Equus caballus Phosphoribosyl pyrophosphate synthase-associated protein 2 (PRPSAP2) [F6VDC9]

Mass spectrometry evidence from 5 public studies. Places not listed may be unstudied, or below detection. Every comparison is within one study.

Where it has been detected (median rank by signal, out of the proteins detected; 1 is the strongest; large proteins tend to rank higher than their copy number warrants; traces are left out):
* articular cartilage — no. 1500 of 3000 (1 study)
* right atrium — no. 1800 of 3900 (2 studies, 1700 to 1900)
* right ventricle — no. 2100 of 4600 (1 study)
* left atrium — no. 1800 of 3100 (3 studies, 1700 to 2100)
* deep digital flexor tendon — no. 2200 of 3900 (1 study)
* left ventricle — no. 2100 of 3600 (2 studies, 1700 to 2500)
* superficial digital flexor tendon — no. 2500 of 4600 (1 study)
* common digital extensor tendon — no. 2400 of 3800 (1 study)